5'-Deoxy-5'-(methylsulfinyl)adenosine

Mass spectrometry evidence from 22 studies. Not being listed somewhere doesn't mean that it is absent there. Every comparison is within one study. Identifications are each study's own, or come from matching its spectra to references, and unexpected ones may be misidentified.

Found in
  whole plant (Arabidopsis thaliana)	1 study
  cultured cells (Bacillus amyloliquefaciens)	1 study
  whole animal (Caenorhabditis elegans)	1 study
  tea leaf (Camellia sinensis)	1 study
  green tea (Camellia sinensis)	1 study
  oolong tea (Camellia sinensis)	1 study
  white tea (Camellia sinensis)	1 study
  plant tissue (Coptis chinensis)	1 study
  plant extract (Cyrtopodium glutiniferum)	1 study
  cultured cells (Escherichia coli)	1 study
  plant tissue (Juncus setchuensis)	1 study
  plant tissue (Lygodium japonicum)	1 study
  lung (Mus musculus)	1 study
  blood serum (Mus musculus)	1 study
  multiple tissues (Musa balbisiana)	1 study
  plant tissue (Oenanthe javanica)	1 study
  mixed tissues (Oryza sativa)	1 study
  several tissues (Osmanthus fragrans)	1 study
  plant tissue (Platycodon grandiflorus)	1 study
  several tissues (Punica granatum)	1 study
  plant tissue (Schisandra chinensis)	1 study
  plant tissue (Selaginella moellendorffii)	1 study
  fruit endocarp (Solanum lycopersicum)	1 study
  leaf (Solanum lycopersicum)	1 study
  fruit locular tissue (Solanum lycopersicum)	1 study
  fruit mesocarp (Solanum lycopersicum)	1 study
  seedling (Solanum lycopersicum)	1 study
  fruit skin (Solanum lycopersicum)	1 study
  ketchup (Solanum lycopersicum)	1 study
  tomato (Solanum lycopersicum)	1 study
  french fries (Solanum tuberosum)	1 study
  tuber skin (Solanum tuberosum with Colletotrichum coccodes)	1 study
  cultured cells (Streptomyces coelicolor)	1 study
  cultured cells (Streptomyces scabies)	1 study
  algae extract (Synechococcus)	1 study
  algae extract (Synechococcus sp.)	1 study
  whole plant (Taraxacum mongolicum)	1 study
  mixed tissues (Taxus wallichiana)	1 study
  grain (Triticum aestivum)	1 study
  plant tissue (Wisteria sinensis)	1 study
  algae extract (algae)	1 study
  algae (algae (species not stated))	1 study
  stromatolite (microbial community)	1 study
  cultured cells (fungal symbiont)	1 study
  algae extract (unidentified marine algae)	1 study

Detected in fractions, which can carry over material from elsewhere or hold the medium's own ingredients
  stromatolite barrage pool water, dissolved organic matter (microbial community)	1 study